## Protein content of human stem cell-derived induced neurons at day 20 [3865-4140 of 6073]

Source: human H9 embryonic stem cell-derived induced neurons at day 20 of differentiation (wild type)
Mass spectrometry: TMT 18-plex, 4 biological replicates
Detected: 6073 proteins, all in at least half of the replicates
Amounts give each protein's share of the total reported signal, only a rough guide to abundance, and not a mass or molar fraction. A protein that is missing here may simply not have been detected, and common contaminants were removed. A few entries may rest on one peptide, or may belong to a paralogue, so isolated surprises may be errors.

3865. MED14 – Mediator of RNA polymerase II transcription subunit 14 [36 ppm]
3866. PTGR2 – Prostaglandin reductase 2 [36 ppm]
3867. POLR2D – DNA-directed RNA polymerase II subunit RPB4 [36 ppm]
3868. DPP8 – Dipeptidyl peptidase 8 [36 ppm]
3869. PRKCD – Protein kinase C delta type [36 ppm]
3870. EPHA7 – Ephrin type-A receptor 7 [36 ppm]
3871. EXOSC7 – Exosome complex component RRP42 [36 ppm]
3872. CHSY1 – Chondroitin sulfate synthase 1 [36 ppm]
3873. DPP7 – Dipeptidyl peptidase 2 [36 ppm]
3874. TSPAN14 – Tetraspanin-14 [36 ppm]
3875. ARMC9 – LisH domain-containing protein ARMC9 [36 ppm]
3876. FMNL1 – Formin-like protein 1 [35 ppm]
3877. KCNIP4 – Kv channel-interacting protein 4 [35 ppm]
3878. SESN3 – Sestrin-3 [35 ppm]
3879. PPT1 – Palmitoyl-protein thioesterase 1 [35 ppm]
3880. PRORP – Mitochondrial ribonuclease P catalytic subunit [35 ppm]
3881. CNNM3 – Metal transporter CNNM3 [35 ppm]
3882. CNPY2 – Protein canopy homolog 2 [35 ppm]
3883. SPC25 – Kinetochore protein Spc25 [35 ppm]
3884. TBC1D13 – TBC1 domain family member 13 [35 ppm]
3885. TSR1 – Pre-rRNA-processing protein TSR1 homolog [35 ppm]
3886. FAM91A1 – Protein FAM91A1 [35 ppm]
3887. HIF1AN – Hypoxia-inducible factor 1-alpha inhibitor [35 ppm]
3888. RAI1 – Retinoic acid-induced protein 1 [35 ppm]
3889. ENDOG – Endonuclease G, mitochondrial [35 ppm]
3890. MRPS5 – Small ribosomal subunit protein uS5m [35 ppm]
3891. EXD2 – Exonuclease 3'-5' domain-containing protein 2 [35 ppm]
3892. MSMO1 – Methylsterol monooxygenase 1 [35 ppm]
3893. CHCHD2 – Coiled-coil-helix-coiled-coil-helix domain-containing protein 2 [35 ppm]
3894. SLC9A6 – Sodium/hydrogen exchanger 6 [35 ppm]
3895. RPL8 – Large ribosomal subunit protein uL2 [35 ppm]
3896. TTBK1 – Tau-tubulin kinase 1 [35 ppm]
3897. TMCC1 – Transmembrane and coiled-coil domains protein 1 [35 ppm]
3898. TBC1D20 – TBC1 domain family member 20 [35 ppm]
3899. SOWAHC – Ankyrin repeat domain-containing protein SOWAHC [35 ppm]
3900. TRMT61B – tRNA (adenine(58)-N(1))-methyltransferase, mitochondrial [35 ppm]
3901. SRSF12 – Serine/arginine-rich splicing factor 12 [35 ppm]
3902. COA3 – Cytochrome c oxidase assembly factor 3 homolog, mitochondrial [35 ppm]
3903. MIEN1 – Migration and invasion enhancer 1 [35 ppm]
3904. RNGTT – mRNA-capping enzyme [35 ppm]
3905. AGO1 – Protein argonaute-1 [35 ppm]
3906. MIOS – GATOR2 complex protein MIOS [35 ppm]
3907. MSANTD4 – Myb/SANT-like DNA-binding domain-containing protein 4 [35 ppm]
3908. OSTF1 – Osteoclast-stimulating factor 1 [35 ppm]
3909. UNC45B – Protein unc-45 homolog B [35 ppm]
3910. GALM – Galactose mutarotase [35 ppm]
3911. CACTIN – Splicing factor Cactin [35 ppm]
3912. RTN2 – Reticulon-2 [35 ppm]
3913. PIK3IP1 – Phosphoinositide-3-kinase-interacting protein 1 [35 ppm]
3914. NVL – Nuclear valosin-containing protein-like [35 ppm]
3915. POLR3F – DNA-directed RNA polymerase III subunit RPC6 [35 ppm]
3916. PTPRJ – Receptor-type tyrosine-protein phosphatase eta [35 ppm]
3917. IRF2BP2 – Interferon regulatory factor 2-binding protein 2 [35 ppm]
3918. SALL1 – Sal-like protein 1 [35 ppm]
3919. TWF2 – Twinfilin-2 [35 ppm]
3920. PHKB – Phosphorylase b kinase regulatory subunit beta [34 ppm]
3921. MEGF8 – Multiple epidermal growth factor-like domains protein 8 [34 ppm]
3922. DMXL1 – DmX-like protein 1 [34 ppm]
3923. MAVS – Mitochondrial antiviral-signaling protein [34 ppm]
3924. FDXR – J3QQX3_HUMAN NADPH:adrenodoxin oxidoreductase, mitochondrial [34 ppm]
3925. MGMT – Methylated-DNA--protein-cysteine methyltransferase [34 ppm]
3926. DCLK2 – Serine/threonine-protein kinase DCLK2 [34 ppm]
3927. UBQLN2 – Ubiquilin-2 [34 ppm]
3928. CDK1 – Cyclin-dependent kinase 1 [34 ppm]
3929. FBXL18 – F-box/LRR-repeat protein 18 [34 ppm]
3930. RUSF1 – RUS family member 1 [34 ppm]
3931. WASF2 – Actin-binding protein WASF2 [34 ppm]
3932. COQ6 – Ubiquinone biosynthesis monooxygenase COQ6, mitochondrial [34 ppm]
3933. TGFB2 – Transforming growth factor beta-2 proprotein [34 ppm]
3934. CCNK – Cyclin-K [34 ppm]
3935. AK4 – Adenylate kinase 4, mitochondrial [34 ppm]
3936. PAF1 – RNA polymerase II-associated factor 1 homolog [34 ppm]
3937. PEX1 – Peroxisomal ATPase PEX1 [34 ppm]
3938. CROT – Peroxisomal carnitine O-octanoyltransferase [34 ppm]
3939. SLC4A10 – Sodium-driven chloride bicarbonate exchanger [34 ppm]
3940. ANKIB1 – Ankyrin repeat and IBR domain-containing protein 1 [34 ppm]
3941. NEUROG2 – Neurogenin-2 [34 ppm]
3942. CYB5A – Cytochrome b5 [34 ppm]
3943. DGKA – Diacylglycerol kinase alpha [34 ppm]
3944. LSM2 – U6 snRNA-associated Sm-like protein LSm2 [34 ppm]
3945. PCDHA12 – Protocadherin alpha-12 [34 ppm]
3946. UBE3C – Ubiquitin-protein ligase E3C [34 ppm]
3947. NDUFC2 – NADH dehydrogenase [ubiquinone] 1 subunit C2 [34 ppm]
3948. FAM118B – Protein FAM118B [34 ppm]
3949. TRNAU1AP – tRNA selenocysteine 1-associated protein 1 [34 ppm]
3950. FRY – Protein furry homolog [34 ppm]
3951. HLA-A – HLA class I histocompatibility antigen, A alpha chain [34 ppm]
3952. LAS1L – Ribosomal biogenesis protein LAS1L [34 ppm]
3953. VARS2 – Valine--tRNA ligase, mitochondrial [34 ppm]
3954. PHC2 – Polyhomeotic-like protein 2 [34 ppm]
3955. RNASEH2A – Ribonuclease H2 subunit A [34 ppm]
3956. KNTC1 – Kinetochore-associated protein 1 [34 ppm]
3957. CYBC1 – Cytochrome b-245 chaperone 1 [33 ppm]
3958. STARD3NL – STARD3 N-terminal-like protein [33 ppm]
3959. PPP6C – Serine/threonine-protein phosphatase 6 catalytic subunit [33 ppm]
3960. KIAA0513 – Uncharacterized protein KIAA0513 [33 ppm]
3961. SGPL1 – Sphingosine-1-phosphate lyase 1 [33 ppm]
3962. LAMB2 – Laminin subunit beta-2 [33 ppm]
3963. MBLAC2 – Acyl-coenzyme A thioesterase MBLAC2 [33 ppm]
3964. CACNA1H – Voltage-dependent T-type calcium channel subunit alpha-1H [33 ppm]
3965. TBC1D7 – TBC1 domain family member 7 [33 ppm]
3966. CLCN7 – H(+)/Cl(-) exchange transporter 7 [33 ppm]
3967. NUDT10 – Diphosphoinositol polyphosphate phosphohydrolase 3-alpha [33 ppm]
3968. COMMD2 – COMM domain-containing protein 2 [33 ppm]
3969. NLGN2 – Neuroligin-2 [33 ppm]
3970. IFT70A – Intraflagellar transport protein 70A [33 ppm]
3971. FAM234A – Protein FAM234A [33 ppm]
3972. UBN2 – Ubinuclein-2 [33 ppm]
3973. RABL2B – Rab-like protein 2B [33 ppm]
3974. WARS2 – Tryptophan--tRNA ligase, mitochondrial [33 ppm]
3975. RBSN – Rabenosyn-5 [33 ppm]
3976. DTNBP1 – Dysbindin [33 ppm]
3977. HDDC2 – 5'-deoxynucleotidase HDDC2 [33 ppm]
3978. CDV3 – Protein CDV3 homolog [33 ppm]
3979. NOP2 – 28S rRNA (cytosine(4447)-C(5))-methyltransferase [33 ppm]
3980. SETD7 – Histone-lysine N-methyltransferase SETD7 [33 ppm]
3981. TBPL2 – TATA box-binding protein-like 2 [33 ppm]
3982. BAZ2A – Bromodomain adjacent to zinc finger domain protein 2A [33 ppm]
3983. PDE10A – cAMP and cAMP-inhibited cGMP 3',5'-cyclic phosphodiesterase 10A [33 ppm]
3984. AMT – Aminomethyltransferase, mitochondrial [33 ppm]
3985. MDGA1 – MAM domain-containing glycosylphosphatidylinositol anchor protein 1 [33 ppm]
3986. RRP9 – U3 small nucleolar RNA-interacting protein 2 [33 ppm]
3987. CLASRP – CLK4-associating serine/arginine rich protein [33 ppm]
3988. ASPSCR1 – Tether containing UBX domain for GLUT4 [33 ppm]
3989. ADISSP – Adipose-secreted signaling protein [33 ppm]
3990. NDST1 – Bifunctional heparan sulfate N-deacetylase/N-sulfotransferase 1 [33 ppm]
3991. CNOT9 – CCR4-NOT transcription complex subunit 9 [33 ppm]
3992. SCAMP5 – Secretory carrier-associated membrane protein 5 [33 ppm]
3993. ACYP2 – Acylphosphatase-2 [33 ppm]
3994. SLC1A2 – Excitatory amino acid transporter 2 [33 ppm]
3995. NT5DC1 – 5'-nucleotidase domain-containing protein 1 [33 ppm]
3996. OSCP1 – Protein OSCP1 [33 ppm]
3997. NPM3 – Nucleoplasmin-3 [33 ppm]
3998. RGPD2 – RANBP2-like and GRIP domain-containing protein 2 [33 ppm]
3999. DVL1 – Segment polarity protein dishevelled homolog DVL-1 [33 ppm]
4000. GTF2H1 – General transcription factor IIH subunit 1 [33 ppm]
4001. CYGB – Cytoglobin [33 ppm]
4002. CPSF7 – Cleavage and polyadenylation specificity factor subunit 7 [33 ppm]
4003. DNAJC12 – DnaJ homolog subfamily C member 12 [33 ppm]
4004. CTSC – Dipeptidyl peptidase 1 [33 ppm]
4005. MTFR1L – Mitochondrial fission regulator 1-like [32 ppm]
4006. TIGD1 – Tigger transposable element-derived protein 1 [32 ppm]
4007. ENOPH1 – Enolase-phosphatase E1 [32 ppm]
4008. P4HA1 – Prolyl 4-hydroxylase subunit alpha-1 [32 ppm]
4009. KATNB1 – Katanin p80 WD40 repeat-containing subunit B1 [32 ppm]
4010. BLOC1S2 – Biogenesis of lysosome-related organelles complex 1 subunit 2 [32 ppm]
4011. GNB5 – Guanine nucleotide-binding protein subunit beta-5 [32 ppm]
4012. CAPNS1 – Calpain small subunit 1 [32 ppm]
4013. PFKFB2 – 6-phosphofructo-2-kinase/fructose-2,6-bisphosphatase 2 [32 ppm]
4014. NCBP2 – Nuclear cap-binding protein subunit 2 [32 ppm]
4015. ATRN – Attractin [32 ppm]
4016. DUS3L – tRNA-dihydrouridine(47) synthase [NAD(P)(+)]-like [32 ppm]
4017. CCNL1 – Cyclin-L1 [32 ppm]
4018. NPTX2 – Neuronal pentraxin-2 [32 ppm]
4019. CCDC184 – Coiled-coil domain-containing protein 184 [32 ppm]
4020. SETDB1 – Histone-lysine N-methyltransferase SETDB1 [32 ppm]
4021. CHMP6 – Charged multivesicular body protein 6 [32 ppm]
4022. BICD2 – Protein bicaudal D homolog 2 [32 ppm]
4023. HPCAL4 – Hippocalcin-like protein 4 [32 ppm]
4024. USP31 – Ubiquitin carboxyl-terminal hydrolase 31 [32 ppm]
4025. ZNF446 – Zinc finger protein 446 [32 ppm]
4026. METTL1 – tRNA (guanine-N(7)-)-methyltransferase [32 ppm]
4027. CNTNAP1 – Contactin-associated protein 1 [32 ppm]
4028. FRG1 – Protein FRG1 [32 ppm]
4029. RPP14 – Ribonuclease P protein subunit p14 [32 ppm]
4030. SLC27A1 – Long-chain fatty acid transport protein 1 [32 ppm]
4031. LNPEP – Leucyl-cystinyl aminopeptidase [32 ppm]
4032. BBS9 – Protein PTHB1 [32 ppm]
4033. EI24 – Etoposide-induced protein 2.4 homolog [32 ppm]
4034. RUFY2 – RUN and FYVE domain-containing protein 2 [32 ppm]
4035. PTGR3 – Prostaglandin reductase 3 [32 ppm]
4036. MDK – Midkine [32 ppm]
4037. UTP25 – U3 small nucleolar RNA-associated protein 25 homolog [32 ppm]
4038. INTS1 – Integrator complex subunit 1 [32 ppm]
4039. DBR1 – Lariat debranching enzyme [32 ppm]
4040. ARL6IP4 – ADP-ribosylation factor-like protein 6-interacting protein 4 [32 ppm]
4041. OPHN1 – Oligophrenin-1 [32 ppm]
4042. PARN – Poly(A)-specific ribonuclease PARN [32 ppm]
4043. KIAA1671 – Uncharacterized protein KIAA1671 [32 ppm]
4044. TRIM26 – Tripartite motif-containing protein 26 [32 ppm]
4045. PPP4R2 – Serine/threonine-protein phosphatase 4 regulatory subunit 2 [32 ppm]
4046. BCL2L13 – Bcl-2-like protein 13 [32 ppm]
4047. MOCS1 – Molybdenum cofactor biosynthesis protein 1 [31 ppm]
4048. BACE1 – Beta-secretase 1 [31 ppm]
4049. SPATS2 – Spermatogenesis-associated serine-rich protein 2 [31 ppm]
4050. GNAZ – Guanine nucleotide-binding protein G(z) subunit alpha [31 ppm]
4051. MFF – Mitochondrial fission factor [31 ppm]
4052. GEMIN2 – Gem-associated protein 2 [31 ppm]
4053. HSPBP1 – Hsp70-binding protein 1 [31 ppm]
4054. PRKCA – Protein kinase C alpha type [31 ppm]
4055. SH2D3C – SH2 domain-containing protein 3C [31 ppm]
4056. TMEM97 – Sigma intracellular receptor 2 [31 ppm]
4057. ECE1 – Endothelin-converting enzyme 1 [31 ppm]
4058. BAG2 – BAG family molecular chaperone regulator 2 [31 ppm]
4059. P4HTM – Transmembrane prolyl 4-hydroxylase [31 ppm]
4060. FAM32A – Protein FAM32A [31 ppm]
4061. PITPNM2 – Membrane-associated phosphatidylinositol transfer protein 2 [31 ppm]
4062. SYT3 – Synaptotagmin-3 [31 ppm]
4063. KYAT1 – Kynurenine--oxoglutarate transaminase 1 [31 ppm]
4064. RAB3B – Ras-related protein Rab-3B [31 ppm]
4065. USP35 – Ubiquitin carboxyl-terminal hydrolase 35 [31 ppm]
4066. FHDC1 – FH2 domain-containing protein 1 [31 ppm]
4067. TP53BP2 – Apoptosis-stimulating of p53 protein 2 [31 ppm]
4068. HSDL1 – Inactive hydroxysteroid dehydrogenase-like protein 1 [31 ppm]
4069. RPP30 – Ribonuclease P protein subunit p30 [31 ppm]
4070. AFF4 – AF4/FMR2 family member 4 [31 ppm]
4071. GSDME – Gasdermin-E [31 ppm]
4072. CASP6 – Caspase-6 [31 ppm]
4073. EPHA5 – Ephrin type-A receptor 5 [31 ppm]
4074. HAX1 – HCLS1-associated protein X-1 [31 ppm]
4075. INTS9 – Integrator complex subunit 9 [31 ppm]
4076. PPM1F – Protein phosphatase 1F [31 ppm]
4077. XPO6 – Exportin-6 [31 ppm]
4078. TEX2 – Testis-expressed protein 2 [31 ppm]
4079. PCBP4 – Poly(rC)-binding protein 4 [31 ppm]
4080. PAG1 – Phosphoprotein associated with glycosphingolipid-enriched microdomains 1 [31 ppm]
4081. HELZ – Probable helicase with zinc finger domain [31 ppm]
4082. UTP20 – Small subunit processome component 20 homolog [31 ppm]
4083. CARS2 – Probable cysteine--tRNA ligase, mitochondrial [31 ppm]
4084. SLITRK1 – SLIT and NTRK-like protein 1 [31 ppm]
4085. MRAS – Ras-related protein M-Ras [31 ppm]
4086. SURF2 – Surfeit locus protein 2 [31 ppm]
4087. TNFAIP8L1 – Tumor necrosis factor alpha-induced protein 8-like protein 1 [31 ppm]
4088. PLIN3 – Perilipin-3 [31 ppm]
4089. RING1 – E3 ubiquitin-protein ligase RING1 [31 ppm]
4090. SOS2 – Son of sevenless homolog 2 [31 ppm]
4091. SNX5 – Sorting nexin-5 [31 ppm]
4092. FTSJ3 – pre-rRNA 2'-O-ribose RNA methyltransferase FTSJ3 [31 ppm]
4093. MAGI2 – Membrane-associated guanylate kinase, WW and PDZ domain-containing protein 2 [31 ppm]
4094. RFX5 – DNA-binding protein RFX5 [31 ppm]
4095. KAZN – Kazrin [31 ppm]
4096. GTF2H2 – General transcription factor IIH subunit 2 [30 ppm]
4097. ADI1 – Acireductone dioxygenase [30 ppm]
4098. MOCS3 – Adenylyltransferase and sulfurtransferase MOCS3 [30 ppm]
4099. CYHR1 – CYHR1_HUMAN Cysteine and histidine-rich protein 1 [30 ppm]
4100. PWWP2A – PWWP domain-containing protein 2A [30 ppm]
4101. ITGA3 – Integrin alpha-3 [30 ppm]
4102. CEP85 – Centrosomal protein of 85 kDa [30 ppm]
4103. ATG13 – Autophagy-related protein 13 [30 ppm]
4104. LIN7A – Protein lin-7 homolog A [30 ppm]
4105. AAR2 – Protein AAR2 homolog [30 ppm]
4106. BRD1 – Bromodomain-containing protein 1 [30 ppm]
4107. SERAC1 – Protein SERAC1 [30 ppm]
4108. PTPN5 – Tyrosine-protein phosphatase non-receptor type 5 [30 ppm]
4109. SESN2 – Sestrin-2 [30 ppm]
4110. NUP43 – Nucleoporin Nup43 [30 ppm]
4111. PML – Protein PML [30 ppm]
4112. PSMB3 – Proteasome subunit beta type-3 [30 ppm]
4113. OGFR – Opioid growth factor receptor [30 ppm]
4114. MED13 – Mediator of RNA polymerase II transcription subunit 13 [30 ppm]
4115. BCL10 – B-cell lymphoma/leukemia 10 [30 ppm]
4116. ECI2 – Enoyl-CoA delta isomerase 2 [30 ppm]
4117. PAN2 – PAN2-PAN3 deadenylation complex catalytic subunit PAN2 [30 ppm]
4118. KSR1 – Kinase suppressor of Ras 1 [30 ppm]
4119. FAM117B – Protein FAM117B [30 ppm]
4120. DLL3 – Delta-like protein 3 [30 ppm]
4121. ETNK1 – Ethanolamine kinase 1 [30 ppm]
4122. PDLIM4 – PDZ and LIM domain protein 4 [30 ppm]
4123. WDR73 – Integrator complex assembly factor WDR73 [30 ppm]
4124. POLA1 – DNA polymerase alpha catalytic subunit [30 ppm]
4125. SLC4A7 – Sodium bicarbonate cotransporter 3 [30 ppm]
4126. VWA1 – von Willebrand factor A domain-containing protein 1 [30 ppm]
4127. MRPL45 – Large ribosomal subunit protein mL45 [30 ppm]
4128. TXNDC12 – Thioredoxin domain-containing protein 12 [30 ppm]
4129. TRIM24 – Transcription intermediary factor 1-alpha [30 ppm]
4130. IFT74 – Intraflagellar transport protein 74 homolog [30 ppm]
4131. CHMP7 – Charged multivesicular body protein 7 [30 ppm]
4132. POGLUT2 – Protein O-glucosyltransferase 2 [30 ppm]
4133. NIP7 – 60S ribosome subunit biogenesis protein NIP7 homolog [30 ppm]
4134. PCM1 – Pericentriolar material 1 protein [30 ppm]
4135. TBCC – Tubulin-specific chaperone C [30 ppm]
4136. MPC2 – Mitochondrial pyruvate carrier 2 [30 ppm]
4137. NRBP1 – F8W6G1_HUMAN Nuclear receptor-binding protein [30 ppm]
4138. ITGAV – Integrin alpha-V [30 ppm]
4139. CCDC134 – Coiled-coil domain-containing protein 134 [30 ppm]
4140. DDX54 – ATP-dependent RNA helicase DDX54 [29 ppm]